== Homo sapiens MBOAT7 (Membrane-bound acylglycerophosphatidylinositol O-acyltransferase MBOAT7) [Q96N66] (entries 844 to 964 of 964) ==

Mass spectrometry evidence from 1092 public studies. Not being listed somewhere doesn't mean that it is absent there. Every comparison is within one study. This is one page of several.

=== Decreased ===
  primary B cells isolated from human peripheral blood and cultured | EBV infection (7 days) vs uninfected | 1.5× (n=3)
  primary B cells isolated from human peripheral blood and cultured | EBV infection (14 days) vs uninfected | 1.5× (n=3)
  colorectal cancer patient-derived organoid cells expanded in culture | interferon gamma (600 ng/ml, 48 h) vs DMSO vehicle control | 2× (n=3)
  cultured human cells (FamC set) | Torin vs DMSO | 1.3× (n=4)
  normal human dermal fibroblasts cultured in vitro | conversion into adipocyte-like cells vs non-converted fibroblasts | 2.3× (n=6)
  adipocytes differentiated in culture from stromal vascular fraction cells of human subcutaneous adipose tissue | rosiglitazone vs solvent control | 1.8× (n=7)
  lysosomes purified from human HEK293T cells | LYSET knockout vs wild type | 2.1× (n=3)
  H9 human embryonic stem cells differentiating into induced neurons by NGN2 induction | day 4 vs day 0 of neuronal differentiation | 1.9× (n=2)
  H9 human embryonic stem cells differentiating into induced neurons by NGN2 induction | day 6 vs day 0 of neuronal differentiation | 1.4× (n=2)
  human iPSC-derived NGN2-induced glial-free excitatory neurons (igNeurons) differentiated from iPSCs | 9 days of differentiation vs undifferentiated iPSCs | 2.7× (n=3)
  human iPSC-derived NGN2-induced glial-free excitatory neurons (igNeurons) differentiated from iPSCs | day 40 neurons vs undifferentiated iPSCs | 1.7× (n=3)
  human induced pluripotent stem cells 201B7 vs human dermal fibroblasts HDF1388 in culture | iPSC 201B7 vs parental dermal fibroblasts | 1.6× (n=3)
  human induced pluripotent stem cells differentiated into keratinocytes in culture | passage 0 vs day 17 of differentiation | 2× (n=5)
  kidney organoids differentiated from human induced pluripotent stem cells | day 34 vs day 22 of differentiation | 2× (n=3)
  fresh-frozen tumour tissue from patients with liver or bile duct cancers | hepatocellular carcinoma vs intrahepatic cholangiocarcinoma on normal liver | 2.9× (n=6)
  early-stage non-small cell lung cancer tumours | large cell neuroendocrine carcinoma vs adenocarcinoma | 1.3× (n=10)
  human MCF7 breast cancer cells | tamoxifen-resistant (TAMR) vs parental, both serum-starved and unstimulated | 1.5× (n=3)
  human PSN1 pancreatic cancer cells | JNJ-64619178 plus indisulam (96 h) vs DMSO | 1.6× (n=8)
  human RD embryonal rhabdomyosarcoma cells | STAU1 knockdown vs control | 1.7× (n=3)
  in vitro differentiated human SGBS adipocytes | rosiglitazone vs DMSO (8 days) | 2.3× (n=3)
  in vitro differentiated human SGBS adipocytes | 10 µM TBBPA vs DMSO (8 days) | 8.5× (n=4)
  in vitro differentiated human SGBS adipocytes | 10 µM TBBPS vs DMSO (8 days) | 1.8× (n=4)
  in vitro differentiated human SGBS adipocytes | 10 µM TCBPA vs DMSO (8 days) | 2.7× (n=4)
  human SH-SY5Y neuroblastoma cells | differentiated vs undifferentiated, wild type | 1.7× (n=3)
  human SK-N-BE2 neuroblastoma cells expressing Cas9 | MPP8 knockout vs non-targeting control | 1.5× (n=3)
  human SW620 colorectal adenocarcinoma cells vs human SW480 colorectal adenocarcinoma cells | SW620 vs SW480 cells | 1.8× (n=3)
  PMA-differentiated human THP-1 macrophages | MVA infection with cytosine arabinoside (12 h) vs mock-infected (12 h) | 1.3× (n=2)

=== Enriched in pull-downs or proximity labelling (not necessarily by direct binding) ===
  streptavidin pull-downs from human 16HBE bronchial epithelial cells | CAR-BirA BioID vs control construct | quantified only in CAR-BirA (n=4)
  anti-HA pull-downs from human A549 cells constitutively expressing HA-tagged proteins | HA-ATL3 pull-down vs HA tag alone, mock-infected | quantified only in ATL3 mock (n=4)
  anti-HA pull-downs from human A549 cells constitutively expressing HA-tagged proteins | HA-ATL3 pull-down vs HA tag alone, dengue virus 2 infected | quantified only in ATL3 DV (n=4)
  anti-HA pull-downs from human A549 cells expressing HA-tagged viral proteins | HA-SARS-CoV-2 NSP6 pull-down vs control pull-down | 16× (n=4)
  streptavidin pull-downs of biotinylated proteins from CD9-knockout human A549 lung epithelial cells | CD9-TurboID vs cytosolic TurboID, 30 min biotin | 2.3× (n=3)
  streptavidin pull-downs of biotinylated proteins from CD9-knockout human A549 lung epithelial cells | CD9-TurboID vs cytosolic TurboID, 60 min biotin | 4.1× (n=3)
  streptavidin pull-downs of biotinylated proteins from CD9-knockout human A549 lung epithelial cells | CD9-TurboID vs cytosolic TurboID, 240 min biotin | 5× (n=3)
  anti-FLAG pull-downs from human AC16 cardiomyocytes | FLAG-PLIN5 pull-down vs FLAG-β-Gal pull-down | 9.1× (n=3)
  anti-FLAG pull-downs from human AC16 cardiomyocytes | FLAG-PLIN5(Δ461-463) pull-down vs FLAG-β-Gal pull-down | 3.7× (n=3)
  streptavidin-enriched cross-linked proteins from doxycycline-inducible human CFBE41o- bronchial epithelial cells expressing F508del CFTR | VU439 probe vs vehicle (DMSO) | 2.2× (n=4)
  streptavidin pull-downs of biotinylated proteins from fixed human cultured cells | 45S rRNA FISH+ labeling vs control | quantified only in 45S rRNA FISH+ (n=3)
  GFP pull-downs from human cultured epithelial cells | TXNDC15-GFP pull-down vs control IP | quantified only in TXNDC15-GFP IP (n=2)
  neutravidin pull-downs of clicked probe-labeled proteins from human epithelial cancer cells | x-alk-IAA probe with UV vs DMSO vehicle | 4.7× (n=4)
  neutravidin pull-downs of clicked probe-labeled proteins from human epithelial cancer cells | x-alk-IAA probe with UV vs without UV | 3.6× (n=4)
  neutravidin pull-downs of clicked probe-labeled proteins from human epithelial cancer cells | x-alk-TA probe with UV vs without UV | 2.5× (n=4)
  anti-FLAG pull-downs from human HaCaT keratinocytes expressing FLAG-tagged dengue virus envelope protein | wild-type envelope pull-down vs control pull-down | 5.2× (n=3)
  anti-FLAG pull-downs from human HaCaT keratinocytes expressing FLAG-tagged dengue virus envelope protein | E273T envelope pull-down vs control pull-down | 8.6× (n=3)
  Sec61b pull-downs from human HEK293 cells | wild-type Sec61b pull-down vs control pull-down | 9.3× (n=2)
  Sec61b pull-downs from human HEK293 cells | wild-type Sec61b pull-down with ER stress-inducing drug vs control pull-down | 8.4× (n=2)
  anti-GFP pull-downs from human HEK293 cells | GFP-NRBP1 pull-down vs wild-type cells (no GFP), untreated | 2.5× (n=5, technical repeats)
  anti-GFP BiCAP pull-downs from human HEK293T cells co-expressing V1 and V2 constructs | FAM134B BiCAP pull-down vs control vector pull-down | quantified only in FAM134B (n=3)
  anti-GFP BiCAP pull-downs from human HEK293T cells co-expressing V1 and V2 constructs | FAM134B BiCAP pull-down vs control vector pull-down, both with Torin 1 | quantified only in FAM134B Torin (n=3)
  anti-FLAG pull-downs from human HEK293T cells co-expressing PLD3 and FICD | PLD3-FLAG pull-down vs untagged PLD3 control | quantified only in PLD3-FLAG bait (n=3)
  streptavidin pull-downs from ER membrane fractions of human HEK293T cells treated with oleic acid | TurboID-TMEM120A vs TurboID-NES | 11× (n=3)
  streptavidin pull-downs of biotinylated proteins from human HEK293 T-REx cells expressing miniTurboID-V5 | PRICKLE2 miniTurboID vs miniTurboID alone | 4.1× (n=5)
  streptavidin pull-downs of biotinylated proteins from human HEK293 T-REx cells expressing miniTurboID-V5 | PRICKLE3 miniTurboID vs miniTurboID alone | 4.1× (n=5)
  streptavidin pull-downs from human HepG2 cells | split BirA* at lipid droplet-mitochondria contacts vs untransduced cells | quantified only in split BirA* (n=4)
  streptavidin pull-downs of biotinylated proteins from human HMC-1.2 mast cell leukemia cells expressing IRE1α-TurboID vs streptavidin pull-downs of biotinylated proteins from human HMC-1.2 mast cell leukemia cells expressing V5-TurboID | IRE1α-TurboID vs V5-TurboID control, both with DMSO | 6.3× (n=3)
  streptavidin pull-downs of biotinylated proteins from human HMC-1.2 mast cell leukemia cells expressing IRE1α-TurboID vs streptavidin pull-downs of biotinylated proteins from human HMC-1.2 mast cell leukemia cells expressing V5-TurboID | IRE1α-TurboID vs V5-TurboID control, both with tunicamycin | 5.6× (n=3)
  streptavidin pull-downs of biotinylated proteins from human HMC-1.2 mast cell leukemia cells expressing IRE1β-TurboID vs streptavidin pull-downs of biotinylated proteins from human HMC-1.2 mast cell leukemia cells expressing V5-TurboID | IRE1β-TurboID vs V5-TurboID control, both with DMSO | 3.8× (n=3)
  streptavidin pull-downs of biotinylated proteins from human HMC-1.2 mast cell leukemia cells expressing IRE1β-TurboID vs streptavidin pull-downs of biotinylated proteins from human HMC-1.2 mast cell leukemia cells expressing V5-TurboID | IRE1β-TurboID vs V5-TurboID control, both with tunicamycin | 3.7× (n=3)
  streptavidin pull-downs of miniTurbo proximity labelling in human KBM7 cells | APH1A-miniTurbo pull-down vs GFP-miniTurbo, both DMSO | 3.3× (n=3)
  anti-GFP pull-downs from human MCF-7 cells overexpressing GFP-tagged proteins vs anti-GFP pull-downs from human MCF-7 cells overexpressing GFP | GFP-TSPN6 pull-down vs GFP alone | quantified only in GFP-TSPN6 (n=4)
  streptavidin pull-downs of biotinylated proteins from human MRC-5/hTERT lung fibroblasts expressing TurboID fusions | IFNAR1-TurboID vs Lyn11-GFP-TurboID, no IFN-α2 | 19× (n=2)
  streptavidin pull-downs of biotinylated proteins from human MRC-5/hTERT lung fibroblasts expressing TurboID fusions | IFNAR1-TurboID vs Lyn11-GFP-TurboID, both with IFN-α2 for 20 min | 23× (n=3)
  KMT2A-rearranged B-cell precursor acute lymphoblastic leukemia patient-derived xenograft cells isolated from spleens of NSG mice | surface biotinylation pull-down vs non-biotinylated control | quantified only in Biotinylated (n=11)
  streptavidin pull-downs from human RCC4 clear cell renal carcinoma cells expressing TurboID fusions | HILPDA-TurboID pull-down vs NES-TurboID pull-down | 2.2× (n=2)
  streptavidin-enriched proteins from human SJSA-1 cells photo-crosslinked with clickable probes | probe 1 vs Navtemadlin alone without probe | 2.1× (n=4)
  streptavidin-enriched proteins from human SJSA-1 cells photo-crosslinked with clickable probes | probe 2 vs Navtemadlin alone without probe | 3.8× (n=4)
  biotin-azide Neutravidin pull-downs of photo-crosslinked probe-labelled proteins from human SJSA-1 cells | OB-b3 probe (1 µM) vs null probe (20 µM) | 4.2× (n=4)
  biotin-azide Neutravidin pull-downs of photo-crosslinked probe-labelled proteins from human SJSA-1 cells | PP-2 probe (5 µM) vs null probe (20 µM) | 4.5× (n=4)
  streptavidin-type (NeutrAvidin) enrichment of probe-labelled proteins from human SJSA-1 cells | OB-b3 probe vs parent compound OB-b alone | 3.5× (n=4)
  biotin-neutravidin enrichments of photo-crosslinked, clicked proteins from human SJSA-1 osteosarcoma cells | probe PP-2 vs parent compound without probe | 7.3× (n=4)
  BioID proximity-labelled proteins from human T-REx HEK293 cells | NS2B BioID vs negative control | 5.2× (n=4)
  BioID proximity-labelled proteins from human T-REx HEK293 cells | NS4A BioID vs negative control | 11× (n=4)
  BioID proximity-labelled proteins from human T-REx HEK293 cells | NS4B BioID vs negative control | 8× (n=4)
  anti-GFP nanobody pull-downs from nuclear extracts of human U2OS cells | YFP-PML pull-down vs wild-type control pull-down, both untreated | 2.7× (n=4)
  immunoprecipitates from human U2OS cells | anti-SUMO2/3 IP vs control IgG IP, in wild-type cells | quantified only in WT SUMO2/3 IP (n=3)
  anti-GFP pull-downs from human U2OS cells | GFP-VPS4a pull-down vs GFP control pull-down | quantified only in VPS4a bait (n=3)
  streptavidin pull-downs from human U87MG glioma cells | surface-biotinylated capture vs control capture, normoxia | 4× (n=3)
  streptavidin pull-downs from human U87MG glioma cells | surface-biotinylated capture vs control capture, hypoxia | 4× (n=3)
  streptavidin pull-downs from human U87MG glioma cells | endocytosed biotinylated capture vs control capture, normoxia | 4× (n=3)
  streptavidin pull-downs from human U87MG glioma cells | endocytosed biotinylated capture vs control capture, hypoxia | 4× (n=3)

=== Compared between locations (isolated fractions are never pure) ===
  Homo sapiens | blood outgrowth endothelial cells vs umbilical vein endothelial cells, both untreated | 1.8× higher (n=3)
  extracellular vesicles isolated by density gradient from postmortem brain tissue of individuals with Alzheimer's disease | density fraction 4 (endo-lysosomal-enriched EVs) vs fraction 1 (plasma membrane-enriched EVs) | 2.3× higher (n=8)
  extracellular vesicles isolated by density gradient from postmortem brain tissue of individuals with Alzheimer's disease | density fraction 7 (mitochondria-enriched EVs) vs fraction 4 (endo-lysosomal-enriched EVs) | 1.6× higher (n=8)
  extracellular vesicles isolated by density gradient from postmortem brain tissue of individuals with Alzheimer's disease | density fraction 8 vs fraction 1 | 2× higher (n=5)
  washed milk fat globules from human breast milk | milk fat globule membrane fraction vs intact milk fat globules | 2.6× higher (n=12)
  Homo sapiens CD4+ T cells | membrane/organelle fraction vs cytosol, resting cells | 5.1× higher (n=3)
  cortical brain tissue of healthy adult humans | isolated cerebral vessels vs bulk cortical tissue | 10× higher (n=4)
  Homo sapiens | embryonic stem cells vs foreskin fibroblasts | 2.8× lower (n=3)
  Homo sapiens | fibroblasts vs iPSCs | 1.9× higher (n=3)
  Homo sapiens | foreskin fibroblasts vs H9 embryonic stem cells | 1.9× higher (n=3)
  Homo sapiens | foreskin fibroblasts vs HS980 embryonic stem cells | 1.7× higher (n=3)
  Homo sapiens foreskin fibroblasts | nuclear vs cytoplasmic fraction, mock-infected | 1.8× higher (n=3)
  Homo sapiens plasma membrane | HBMEC/ciB vs hCMEC/D3 plasma membrane | 2.1× higher (n=3)
  Homo sapiens | immortalized HCMEC/D3 cells vs primary HBMVEC | 2.1× lower (n=3)
  Homo sapiens HEK293F cells | nuclear fraction vs cytoplasmic fraction | 1.7× higher (n=4)
  human HEK293T cells expressing cleavable epitope-tagged REEP5 | microsomes vs cell lysate | 2.9× higher (n=3)
  human HEK293T cells expressing cleavable epitope-tagged SEC61b | microsomes vs cell lysate | 2.2× higher (n=3)
  Homo sapiens | hepatic stellate cells vs hepatocytes | 8.6× higher (n=3)
  Homo sapiens | HepG2 cells vs PH5CH hepatocytes | 1.9× lower (n=3)
  Homo sapiens | HUVECs vs iPSCs | 2.1× higher (n=3)
  Homo sapiens | hiPS cells vs HEK293 cells, both carrying inducible KRAB-dCas9 | 3.6× higher (n=3)
  Homo sapiens | KURAMOCHI vs NIHOVCAR3 cells | 7.4× lower (n=6)
  Homo sapiens | KURAMOCHI vs CAOV3 cells | 2.9× lower (n=6)
  sorted cells of the IDH1-mutant astrocytoma-derived line LGG275 after growth factor withdrawal | CD44-negative GLAST-negative oligodendrocyte-like cells vs CD44-positive GLAST-positive astrocyte-like cells | 1.6× lower (n=3)
  Homo sapiens | liver sinusoidal endothelial cells vs hepatocytes | 7.2× higher (n=3)
  Homo sapiens | low-density vs normal-density neutrophils, both from G-CSF-treated donors | 2.7× lower (n=6)
  Homo sapiens | MCF-7 vs HEK293 cells | 7.7× higher (n=3)
  extracellular vesicles from human MDA-MB-231 breast cancer cells | MoVes vs small EVs | 27× higher (n=3)
  Homo sapiens | monocytes vs CD8+ T cells | 3.9× higher (n=4)
  human neural stem cells | nucleus vs cytosol | 1.6× higher (n=4)
  Homo sapiens | hSYN1::dTomato+ neurons vs SOX2::EGFP+ progenitors at day 40 | 1.6× lower (n=3)
  Homo sapiens | PC3 vs 22RV1 cells, both vehicle controls in full medium | 3.7× higher (n=2)
  Homo sapiens | SCC-25 cells vs HSC-6 cells | 1.9× higher (n=3)
  Homo sapiens | whole adipose tissue vs stromal vascular fraction | quantified only in Stromal vascular fraction (n=7)

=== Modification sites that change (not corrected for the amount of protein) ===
  S284 phosphorylation (Q96N66): human OVCAR5 ovarian cancer cells | cisplatin for 24 h vs untreated, V5-CT45 cells | quantified only in CT45 untreated (n=4)
  S285 phosphorylation (Q96N66): human cardiac myocytes (HCM) in culture | 10% serum (10 min) vs untreated | 1.6× lower (n=4)
  S285 phosphorylation (Q96N66): human pancreatic ductal adenocarcinoma cells | copanlisib plus subasumstat (24 h) vs vehicle control (24 h) | 1.9× higher (n=3)
  S459 phosphorylation (Q96N66): human cardiac myocytes (HCM) in culture | 10% serum (10 min) vs untreated | 2.3× higher (n=4)
  S459 phosphorylation (Q96N66): human OVCAR5 ovarian cancer cells | cisplatin for 24 h vs untreated, V5-CT45 cells | 1.9× lower (n=4)
  S463 phosphorylation (Q96N66): human skin-derived mast cells cultured from skin | SCF (8 min) vs untreated | quantified only in SCF 8 min (n=3)
  S463 phosphorylation (Q96N66): human skin-derived mast cells cultured from foreskin tissue | SCF (8 min) vs untreated | quantified only in SCF 8 min (n=3)